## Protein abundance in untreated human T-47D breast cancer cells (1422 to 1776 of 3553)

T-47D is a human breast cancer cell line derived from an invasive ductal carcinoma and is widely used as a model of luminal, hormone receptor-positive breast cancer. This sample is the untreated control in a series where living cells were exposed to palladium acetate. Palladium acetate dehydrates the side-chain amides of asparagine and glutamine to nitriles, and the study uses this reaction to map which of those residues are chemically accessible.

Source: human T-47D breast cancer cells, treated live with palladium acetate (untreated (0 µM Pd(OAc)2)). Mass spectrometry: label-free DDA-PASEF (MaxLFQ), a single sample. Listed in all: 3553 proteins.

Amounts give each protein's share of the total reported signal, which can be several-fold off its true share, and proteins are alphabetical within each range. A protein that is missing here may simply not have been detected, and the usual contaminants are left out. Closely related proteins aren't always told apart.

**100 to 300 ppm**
- ATP-binding cassette sub-family D member 3 (ABCD3) [P28288]
- ATP-binding cassette sub-family E member 1 (ABCE1) [P61221]
- ATP-binding cassette sub-family F member 3 (ABCF3) [Q9NUQ8]
- Acetyl-CoA carboxylase 1 (ACACA) [Q13085]
- Short/branched chain specific acyl-CoA dehydrogenase, mitochondrial (ACADSB) [P45954]
- Long-chain-fatty-acid--CoA ligase 1 (ACSL1) [P33121]
- S-adenosylhomocysteine hydrolase-like protein 1 (AHCYL1) [O43865]
- AH receptor-interacting protein (AIP) [O00170]
- Adenylate kinase 4, mitochondrial (AK4) [P27144]
- Aldehyde dehydrogenase family 3 member A2 (ALDH3A2) [P51648]
- Annexin A4 (ANXA4) [P09525]
- AP-1 complex subunit sigma-1A (AP1S1) [P61966]
- AP-3 complex subunit beta-1 (AP3B1) [O00203]
- AP-3 complex subunit mu-1 (AP3M1) [Q9Y2T2]
- AP-3 complex subunit sigma-1 (AP3S1) [Q92572]
- ADP-ribosylation factor GTPase-activating protein 2 (ARFGAP2) [Q8N6H7]
- Brefeldin A-inhibited guanine nucleotide-exchange protein 1 (ARFGEF1) [Q9Y6D6]
- Actin-related protein 2/3 complex subunit 5-like protein (ARPC5L) [Q9BPX5]
- Aspartyl/asparaginyl beta-hydroxylase (ASPH) [Q12797]
- ATPase inhibitor, mitochondrial (ATP5IF1) [Q9UII2]
- V-type proton ATPase subunit S1 (ATP6AP1) [Q15904]
- Ataxin-2-like protein (ATXN2L) [Q8WWM7]
- Zinc-alpha-2-glycoprotein (AZGP1) [P25311]
- BAG family molecular chaperone regulator 2 (BAG2) [O95816]
- BAG family molecular chaperone regulator 3 (BAG3) [O95817]
- Tyrosine-protein kinase BAZ1B (BAZ1B) [Q9UIG0]
- Pre-mRNA-splicing factor SPF27 (BCAS2) [O75934]
- Branched-chain alpha-ketoacid dehydrogenase kinase (BCKDK) [O14874]
- Bleomycin hydrolase (BLMH) [Q13867]
- Protein BRICK1 (BRK1) [Q8WUW1]
- Complement C3 (C3) [P01024]
- Calpain-2 catalytic subunit (CAPN2) [P17655]
- Calpastatin (CAST) [P20810]
- Coiled-coil domain-containing protein 12 (CCDC12) [Q8WUD4]
- Coiled-coil domain-containing protein 134 (CCDC134) [Q9H6E4]
- CD2 antigen cytoplasmic tail-binding protein 2 (CD2BP2) [O95400]
- Complement factor B (CFB) [P00751]
- Cofilin-2 (CFL2) [Q9Y281]
- Chromodomain-helicase-DNA-binding protein 4 (CHD4) [Q14839]
- Protein cholesin (CHLSN) [Q9BRJ6]
- Charged multivesicular body protein 2a (CHMP2A) [O43633]
- Cytoskeleton-associated protein 5 (CKAP5) [Q14008]
- Carboxymethylenebutenolidase homolog (CMBL) [Q96DG6]
- UMP-CMP kinase (CMPK1) [P30085]
- Catechol O-methyltransferase domain-containing protein 1 (COMTD1) [Q86VU5]
- COP9 signalosome complex subunit 3 (COPS3) [Q9UNS2]
- Heme A synthase COX15 (COX15) [Q7KZN9]
- Carnitine O-palmitoyltransferase 2, mitochondrial (CPT2) [P23786]
- Cold shock domain-containing protein E1 (CSDE1) [O75534]
- C-terminal-binding protein 1 (CTBP1) [Q13363]
- Cullin-3 (CUL3) [Q13618]
- Cullin-4A (CUL4A) [Q13619]
- m7GpppX diphosphatase (DCPS) [Q96C86]
- Dynactin subunit 1 (DCTN1) [Q14203]
- ATP-dependent RNA helicase DDX19A (DDX19A) [Q9NUU7]
- ATP-dependent RNA helicase DDX42 (DDX42) [Q86XP3]
- DnaJ homolog subfamily B member 1 (DNAJB1) [P25685]
- Deoxyribonuclease-2-alpha (DNASE2) [O00115]
- Dynamin-1-like protein (DNM1L) [O00429]
- Protein dpy-30 homolog (DPY30) [Q9C005]
- Developmentally-regulated GTP-binding protein 1 (DRG1) [Q9Y295]
- Dynein light chain 2, cytoplasmic (DYNLL2) [Q96FJ2]
- Proteasome adapter and scaffold protein ECM29 (ECPAS) [Q5VYK3]
- Early endosome antigen 1 (EEA1) [Q15075]
- Eukaryotic translation initiation factor 2A (EIF2A) [Q9BY44]
- Eukaryotic translation initiation factor 4 gamma 2 (EIF4G2) [P78344]
- Epsin-2 (EPN2) [O95208]
- Epidermal growth factor receptor substrate 15-like 1 (EPS15L1) [Q9UBC2]
- Endoplasmic reticulum-Golgi intermediate compartment protein 2 (ERGIC2) [Q96RQ1]
- Extended synaptotagmin-2 (ESYT2) [A0FGR8]
- Fumarylacetoacetase (FAH) [P16930]
- Protein FAM98B (FAM98B) [Q52LJ0]
- Phenylalanine--tRNA ligase alpha subunit (FARSA) [Q9Y285]
- F-box only protein 2 (FBXO2) [Q9UK22]
- NADPH:adrenodoxin oxidoreductase, mitochondrial (FDXR) [P22570]
- Mitochondrial fission 1 protein (FIS1) [Q9Y3D6]
- Protein flightless-1 homolog (FLII) [Q13045]
- G antigen 5 (GAGE5) [Q13069]
- Polypeptide N-acetylgalactosaminyltransferase 2 (GALNT2) [Q10471]
- Golgi-specific brefeldin A-resistance guanine nucleotide exchange factor 1 (GBF1) [Q92538]
- Gem-associated protein 5 (GEMIN5) [Q8TEQ6]
- Golgi to ER traffic protein 4 homolog (GET4) [Q7L5D6]
- Growth hormone-inducible transmembrane protein (GHITM) [Q9H3K2]
- Glutaredoxin-3 (GLRX3) [O76003]
- Glycolipid transfer protein (GLTP) [Q9NZD2]
- Guanine nucleotide-binding protein G(i) subunit alpha-3 (GNAI3) [P08754]
- COP9 signalosome complex subunit 1 (GPS1) [Q13098]
- Growth factor receptor-bound protein 2 (GRB2) [P62993]
- Progranulin (GRN) [P28799]
- Histone H2A.Z (H2AZ1) [P0C0S5]
- HBS1-like protein (HBS1L) [Q9Y450]
- Protein HID1 (HID1) [Q8IV36]
- Heterogeneous nuclear ribonucleoprotein H2 (HNRNPH2) [P55795]
- Heterogeneous nuclear ribonucleoprotein U-like protein 1 (HNRNPUL1) [Q9BUJ2]
- Huntingtin-interacting protein K (HYPK) [Q9NX55]
- Insulin-degrading enzyme (IDE) [P14735]
- Isocitrate dehydrogenase [NAD] subunit alpha, mitochondrial (IDH3A) [P50213]
- Importin-9 (IPO9) [Q96P70]
- KIF-binding protein (KIFBP) [Q96EK5]
- Ragulator complex protein LAMTOR1 (LAMTOR1) [Q6IAA8]
- Ragulator complex protein LAMTOR3 (LAMTOR3) [Q9UHA4]
- Glutathione S-transferase LANCL1 (LANCL1) [O43813]
- Delta(14)-sterol reductase LBR (LBR) [Q14739]
- Lamin-B2 (LMNB2) [Q03252]
- U6 snRNA-associated Sm-like protein LSm1 (LSM1) [O15116]
- Protein LSM12 (LSM12) [Q3MHD2]
- Protein LSM14 homolog A (LSM14A) [Q8ND56]
- U6 snRNA-associated Sm-like protein LSm4 (LSM4) [Q9Y4Z0]
- Lanosterol synthase (LSS) [P48449]
- Mitotic spindle assembly checkpoint protein MAD2A (MAD2L1) [Q13257]
- m-AAA protease-interacting protein 1, mitochondrial (MAIP1) [Q8WWC4]
- LRP chaperone MESD (MESD) [Q14696]
- Mitochondrial pyruvate carrier 2 (MPC2) [O95563]
- Large ribosomal subunit protein uL22m (MRPL22) [Q9NWU5]
- Large ribosomal subunit protein mL37 (MRPL37) [Q9BZE1]
- Large ribosomal subunit protein uL4m (MRPL4) [Q9BYD3]
- Large ribosomal subunit protein mL41 (MRPL41) [Q8IXM3]
- Large ribosomal subunit protein mL45 (MRPL45) [Q9BRJ2]
- Ribosome-recycling factor, mitochondrial (MRRF) [Q96E11]
- RNA-binding protein Musashi homolog 2 (MSI2) [Q96DH6]
- ATP synthase F(0) complex subunit 8 (MT-ATP8) [P03928]
- Diphosphomevalonate decarboxylase (MVD) [P53602]
- Myosin-10 (MYH10) [P35580]
- Alpha-N-acetylgalactosaminidase (NAGA) [P17050]
- Alpha-N-acetylglucosaminidase (NAGLU) [P54802]
- Nuclear autoantigenic sperm protein (NASP) [P49321]
- Protein NCBP2AS2 (NCBP2AS2) [Q69YL0]
- BOS complex subunit NCLN (NCLN) [Q969V3]
- NADH dehydrogenase [ubiquinone] 1 beta subcomplex subunit 1 (NDUFB1) [O75438]
- NADH dehydrogenase [ubiquinone] 1 beta subcomplex subunit 3 (NDUFB3) [O43676]
- NADH dehydrogenase [ubiquinone] flavoprotein 1, mitochondrial (NDUFV1) [P49821]
- Negative elongation factor E (NELFE) [P18615]
- Neudesin (NENF) [Q9UMX5]
- Sialidase-1 (NEU1) [Q99519]
- H/ACA ribonucleoprotein complex subunit 2 (NHP2) [Q9NX24]
- Protein NipSnap homolog 3A (NIPSNAP3A) [Q9UFN0]
- Nuclear protein localization protein 4 homolog (NPLOC4) [Q8TAT6]
- Sterol-4-alpha-carboxylate 3-dehydrogenase, decarboxylating (NSDHL) [Q15738]
- Nucleobindin-1 (NUCB1) [Q02818]
- Nuclear pore complex protein Nup155 (NUP155) [O75694]
- Nucleoporin NUP35 (NUP35) [Q8NFH5]
- Nuclear pore glycoprotein p62 (NUP62) [P37198]
- Protein kinase C and casein kinase substrate in neurons protein 3 (PACSIN3) [Q9UKS6]
- Polyadenylate-binding protein-interacting protein 1 (PAIP1) [Q9H074]
- Programmed cell death protein 10 (PDCD10) [Q9BUL8]
- Sister chromatid cohesion protein PDS5 homolog A (PDS5A) [Q29RF7]
- Pyridoxal kinase (PDXK) [O00764]
- Progesterone receptor (PGR) [P06401]
- Peptidyl-prolyl cis-trans isomerase NIMA-interacting 1 (PIN1) [Q13526]
- Plakophilin-3 (PKP3) [Q9Y446]
- 1-phosphatidylinositol 4,5-bisphosphate phosphodiesterase beta-3 (PLCB3) [Q01970]
- Pyridoxal phosphate homeostasis protein (PLPBP) [O94903]
- Pyridoxine-5'-phosphate oxidase (PNPO) [Q9NVS9]
- Polymerase delta-interacting protein 2 (POLDIP2) [Q9Y2S7]
- Peptidyl-prolyl cis-trans isomerase D (PPID) [Q08752]
- Serine/threonine-protein phosphatase 2A 55 kDa regulatory subunit B alpha isoform (PPP2R2A) [P63151]
- Serine/threonine-protein phosphatase 4 regulatory subunit 2 (PPP4R2) [Q9NY27]
- Interferon-inducible double-stranded RNA-dependent protein kinase activator A (PRKRA) [O75569]
- Protein PRRC1 (PRRC1) [Q96M27]
- Presenilin-1 (PSEN1) [P49768]
- Prostaglandin reductase 2 (PTGR2) [Q8N8N7]
- Protein tyrosine phosphatase type IVA 2 (PTP4A2) [Q12974]
- Tyrosine-protein phosphatase non-receptor type 11 (PTPN11) [Q06124]
- Peptidyl-tRNA hydrolase 2, mitochondrial (PTRH2) [Q9Y3E5]
- Transcriptional regulator protein Pur-beta (PURB) [Q96QR8]
- Paxillin (PXN) [P49023]
- Rab11 family-interacting protein 1 (RAB11FIP1) [Q6WKZ4]
- Ras-related protein Rab-5A (RAB5A) [P20339]
- mRNA export factor RAE1 (RAE1) [P78406]
- E3 SUMO-protein ligase RanBP2 (RANBP2) [P49792]
- RNA-binding protein 12 (RBM12) [Q9NTZ6]
- Retinol dehydrogenase 11 (RDH11) [Q8TC12]
- Transcription factor p65 (RELA) [Q04206]
- Oligoribonuclease, mitochondrial (REXO2) [Q9Y3B8]
- Replication factor C subunit 5 (RFC5) [P40937]
- Mitochondrial Rho GTPase 2 (RHOT2) [Q8IXI1]
- E3 ubiquitin-protein ligase RING1 (RING1) [Q06587]
- E3 ubiquitin-protein ligase RNF114 (RNF114) [Q9Y508]
- RNA-binding protein with serine-rich domain 1 (RNPS1) [Q15287]
- RNA-binding protein RO60 (RO60) [P10155]
- Ribosomal L1 domain-containing protein 1 (RSL1D1) [O76021]
- Sorting and assembly machinery component 50 homolog (SAMM50) [Q9Y512]
- Spliceosome associated factor 3, U4/U6 recycling protein (SART3) [Q15020]
- SR-related and CTD-associated factor 4 (SCAF4) [O95104]
- Scavenger receptor class B member 1 (SCARB1) [Q8WTV0]
- N-terminal kinase-like protein (SCYL1) [Q96KG9]
- Protein transport protein Sec16A (SEC16A) [O15027]
- Pigment epithelium-derived factor (SERPINF1) [P36955]
- Splicing factor 3B subunit 6 (SF3B6) [Q9Y3B4]
- Adapter SH3BGRL (SH3BGRL) [O75368]
- Endophilin-B2 (SH3GLB2) [Q9NR46]
- Superkiller complex protein 8 (SKIC8) [Q9GZS3]
- Mitochondrial 2-oxoglutarate/malate carrier protein (SLC25A11) [Q02978]
- Electrogenic aspartate/glutamate antiporter SLC25A13, mitochondrial (SLC25A13) [Q9UJS0]
- Adenosine 3'-phospho 5'-phosphosulfate transporter 1 (SLC35B2) [Q8TB61]
- Structural maintenance of chromosomes protein 1A (SMC1A) [Q14683]
- Structural maintenance of chromosomes protein 2 (SMC2) [O95347]
- Survival motor neuron protein (SMN1) [Q16637]
- Survival of motor neuron-related-splicing factor 30 (SMNDC1) [O75940]
- NHP2-like protein 1 (SNU13) [P55769]
- Signal peptidase complex subunit 3 (SPCS3) [P61009]
- Kunitz-type protease inhibitor 1 (SPINT1) [O43278]
- Spectrin beta chain, non-erythrocytic 1 (SPTBN1) [Q01082]
- Spectrin beta chain, non-erythrocytic 2 (SPTBN2) [O15020]
- Sequestosome-1 (SQSTM1) [Q13501]
- Signal recognition particle receptor subunit alpha (SRPRA) [P08240]
- Serine/arginine-rich splicing factor 10 (SRSF10) [O75494]
- Serine/threonine-protein kinase 24 (STK24) [Q9Y6E0]
- Striatin-3 (STRN3) [Q13033]
- Sulfotransferase 2B1 (SULT2B1) [O00204]
- Small ubiquitin-related modifier 1 (SUMO1) [P63165]
- Synaptogyrin-2 (SYNGR2) [O43760]
- Synaptophysin-like protein 1 (SYPL1) [Q16563]
- Tubulin-specific chaperone E (TBCE) [Q15813]
- F-box-like/WD repeat-containing protein TBL1XR1 (TBL1XR1) [Q9BZK7]
- Transducin beta-like protein 2 (TBL2) [Q9Y4P3]
- Transcription elongation factor A protein 1 (TCEA1) [P23193]
- Protein THEM6 (THEM6) [Q8WUY1]
- Delta(14)-sterol reductase TM7SF2 (TM7SF2) [O76062]
- Tropomodulin-3 (TMOD3) [Q9NYL9]
- Mitochondrial import receptor subunit TOM34 (TOMM34) [Q15785]
- DNA topoisomerase 2-alpha (TOP2A) [P11388]
- TP53-binding protein 1 (TP53BP1) [Q12888]
- Thyroid receptor-interacting protein 11 (TRIP11) [Q15643]
- Zinc finger transcription factor Trps1 (TRPS1) [Q9UHF7]
- Translin-associated protein X (TSNAX) [Q99598]
- Tubulin beta-2B chain (TUBB2B) [Q9BVA1]
- Tubulin beta-6 chain (TUBB6) [Q9BUF5]
- Thioredoxin reductase 2, mitochondrial (TXNRD2) [Q9NNW7]
- Splicing factor U2AF 35 kDa subunit (U2AF1) [Q01081]
- Ubiquitin-conjugating enzyme E2 E3 (UBE2E3) [Q969T4]
- Ubiquitin conjugation factor E4 A (UBE4A) [Q14139]
- Ubiquitin domain-containing protein UBFD1 (UBFD1) [O14562]
- Ubiquilin-1 (UBQLN1) [Q9UMX0]
- Ubiquilin-2 (UBQLN2) [Q9UHD9]
- Nucleolar transcription factor 1 (UBTF) [P17480]
- E3 UFM1-protein ligase 1 (UFL1) [O94874]
- Uridine 5'-monophosphate synthase (UMPS) [P11172]
- Ubiquitin-related modifier 1 (URM1) [Q9BTM9]
- Ubiquitin carboxyl-terminal hydrolase 7 (USP7) [Q93009]
- Deubiquitinating protein VCPIP1 (VCPIP1) [Q96JH7]
- Vacuolar protein sorting-associated protein 4B (VPS4B) [O75351]
- Exportin-T (XPOT) [O43592]
- Zinc finger CCCH domain-containing protein 15 (ZC3H15) [Q8WU90]
- Zinc finger CCCH domain-containing protein 18 (ZC3H18) [Q86VM9]
- CAAX prenyl protease 1 homolog (ZMPSTE24) [O75844]

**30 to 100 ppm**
- Alpha- and gamma-adaptin-binding protein p34 (AAGAB) [Q6PD74]
- Medium-chain specific acyl-CoA dehydrogenase, mitochondrial (ACADM) [P11310]
- Apoptotic chromatin condensation inducer in the nucleus (ACIN1) [Q9UKV3]
- Adenylosuccinate synthetase isozyme 2 (ADSS2) [P30520]
- N(4)-(beta-N-acetylglucosaminyl)-L-asparaginase (AGA) [P20933]
- Dol-P-Man:Man(5)GlcNAc(2)-PP-Dol alpha-1,3-mannosyltransferase (ALG3) [Q92685]
- Actin-related protein 2/3 complex subunit 5 (ARPC5) [O15511]
- ATPase family AAA domain-containing protein 3A (ATAD3A) [Q9NVI7]
- Plasma membrane calcium-transporting ATPase 1 (ATP2B1) [P20020]
- Cysteine--tRNA ligase, cytoplasmic (CARS1) [P49589]
- Chromobox protein homolog 1 (CBX1) [P83916]
- Coiled-coil domain-containing protein 43 (CCDC43) [Q96MW1]
- G2/mitotic-specific cyclin-B1 (CCNB1) [P14635]
- Calcium homeostasis endoplasmic reticulum protein (CHERP) [Q8IWX8]
- Anamorsin (CIAPIN1) [Q6FI81]
- N-acylneuraminate cytidylyltransferase (CMAS) [Q8NFW8]
- COP9 signalosome complex subunit 2 (COPS2) [P61201]
- COP9 signalosome complex subunit 6 (COPS6) [Q7L5N1]
- Carboxypeptidase D (CPD) [O75976]
- Protein CREG1 (CREG1) [O75629]
- C-terminal-binding protein 2 (CTBP2) [P56545]
- Dystroglycan 1 (DAG1) [Q14118]
- Dynactin subunit 4 (DCTN4) [Q9UJW0]
- ATP-dependent RNA helicase DDX24 (DDX24) [Q9GZR7]
- Disks large homolog 1 (DLG1) [Q12959]
- Protein ECT2 (ECT2) [Q9H8V3]
- Interferon-induced, double-stranded RNA-activated protein kinase (EIF2AK2) [P19525]
- Translation initiation factor eIF2B subunit beta (EIF2B2) [P49770]
- Eukaryotic translation initiation factor 3 subunit H (EIF3H) [O15372]
- Endosome/lysosome-associated apoptosis and autophagy regulator 1 (ELAPOR1) [Q6UXG2]
- Epidermal growth factor receptor kinase substrate 8-like protein 1 (EPS8L1) [Q8TE68]
- Endoplasmic reticulum-Golgi intermediate compartment protein 3 (ERGIC3) [Q9Y282]
- Erlin-1 (ERLIN1) [O75477]
- Epithelial splicing regulatory protein 1 (ESRP1) [Q6NXG1]
- GTPase-activating protein and VPS9 domain-containing protein 1 (GAPVD1) [Q14C86]
- H/ACA ribonucleoprotein complex subunit 1 (GAR1) [Q9NY12]
- Glia maturation factor beta (GMFB) [P60983]
- Golgin subfamily A member 4 (GOLGA4) [Q13439]
- G-patch domain and KOW motifs-containing protein (GPKOW) [Q92917]
- G-protein coupled receptor family C group 5 member C (GPRC5C) [Q9NQ84]
- Glutamate-rich WD repeat-containing protein 1 (GRWD1) [Q9BQ67]
- Host cell factor 1 (HCFC1) [P51610]
- Heme-binding protein 2 (HEBP2) [Q9Y5Z4]
- Hsp70-binding protein 1 (HSPBP1) [Q9NZL4]
- Intraflagellar transport protein 25 homolog (IFT25) [Q9Y547]
- Leucine carboxyl methyltransferase 1 (LCMT1) [Q9UIC8]
- LEM domain-containing protein 2 (LEMD2) [Q8NC56]
- Protein LSM14 homolog B (LSM14B) [Q9BX40]
- Mediator of DNA damage checkpoint protein 1 (MDC1) [Q14676]
- Double-strand break repair protein MRE11 (MRE11) [P49959]
- Large ribosomal subunit protein uL15m (MRPL15) [Q9P015]
- Large ribosomal subunit protein bL21m (MRPL21) [Q7Z2W9]
- Large ribosomal subunit protein mL55 (MRPL55) [Q7Z7F7]
- Small ribosomal subunit protein mS23 (MRPS23) [Q9Y3D9]
- Small ribosomal subunit protein mS25 (MRPS25) [P82663]
- Small ribosomal subunit protein mS31 (MRPS31) [Q92665]
- Small ribosomal subunit protein mS35 (MRPS35) [P82673]
- Small ribosomal subunit protein uS9m (MRPS9) [P82933]
- Magnesium transporter MRS2 homolog, mitochondrial (MRS2) [Q9HD23]
- Exosome RNA helicase MTR4 (MTREX) [P42285]
- c-Myc-binding protein (MYCBP) [Q99417]
- Unconventional myosin-VI (MYO6) [Q9UM54]
- N-acetyl-D-glucosamine kinase (NAGK) [Q9UJ70]
- Nuclear cap-binding protein subunit 1 (NCBP1) [Q09161]
- NADH dehydrogenase [ubiquinone] 1 alpha subcomplex assembly factor 2 (NDUFAF2) [Q8N183]
- Deaminated glutathione amidase (NIT1) [Q86X76]
- Nardilysin (NRDC) [O43847]
- Cytosolic Fe-S cluster assembly factor NUBP1 (NUBP1) [P53384]
- Platelet-activating factor acetylhydrolase IB subunit beta (PAFAH1B1) [P43034]
- Lymphokine-activated killer T-cell-originated protein kinase (PBK) [Q96KB5]
- 2',5'-phosphodiesterase 12 (PDE12) [Q6L8Q7]
- Pescadillo homolog (PES1) [O00541]
- Protein O-glucosyltransferase 3 (POGLUT3) [Q7Z4H8]
- Nuclear inhibitor of protein phosphatase 1 (PPP1R8) [Q12972]
- Protein phosphatase 3 catalytic subunit alpha (PPP3CA) [Q08209]
- Serine/threonine-protein phosphatase 4 catalytic subunit (PPP4C) [P60510]
- Prolyl endopeptidase (PREP) [P48147]
- cAMP-dependent protein kinase catalytic subunit alpha (PRKACA) [P17612]
- Protein kinase C iota type (PRKCI) [P41743]
- U4/U6 small nuclear ribonucleoprotein Prp4 (PRPF4) [O43172]
- 26S proteasome non-ATPase regulatory subunit 14 (PSMD14) [O00487]
- Ras-related protein Rab-35 (RAB35) [Q15286]
- Ras-related protein Rab-8A (RAB8A) [P61006]
- UV excision repair protein RAD23 homolog A (RAD23A) [P54725]
- DNA repair protein RAD50 (RAD50) [Q92878]
- REST corepressor 1 (RCOR1) [Q9UKL0]
- Ribulose-phosphate 3-epimerase (RPE) [Q96AT9]
- RUN and FYVE domain-containing protein 1 (RUFY1) [Q96T51]
- Phosphatidylinositol-3-phosphatase SAC1 (SACM1L) [Q9NTJ5]
- Stearoyl-CoA desaturase (SCD) [O00767]
- Serine dehydratase-like (SDSL) [Q96GA7]
- Sorting nexin-6 (SNX6) [Q9UNH7]
- C-Jun-amino-terminal kinase-interacting protein 4 (SPAG9) [O60271]
- Sepiapterin reductase (SPR) [P35270]
- SPRY domain-containing protein 4 (SPRYD4) [Q8WW59]
- Sulfiredoxin-1 (SRXN1) [Q9BYN0]
- Stomatin (STOM) [P27105]
- Syntaxin-5 (STX5) [Q13190]
- TIP41-like protein (TIPRL) [O75663]
- Putative divalent cation/proton antiporter TMEM165 (TMEM165) [Q9HC07]
- Transmembrane protein 87A (TMEM87A) [Q8NBN3]
- Torsin-1A (TOR1A) [O14656]
- Tubulin--tyrosine ligase-like protein 12 (TTLL12) [Q14166]
- Vesicle-associated membrane protein 7 (VAMP7) [P51809]
- Vacuolar protein sorting-associated protein VTA1 homolog (VTA1) [Q9NP79]
- WASH complex subunit 2A (WASHC2A) [Q641Q2]
- Pre-mRNA-splicing factor SYF1 (XAB2) [Q9HCS7]
- Xaa-Pro aminopeptidase 1 (XPNPEP1) [Q9NQW7]
- Exportin-5 (XPO5) [Q9HAV4]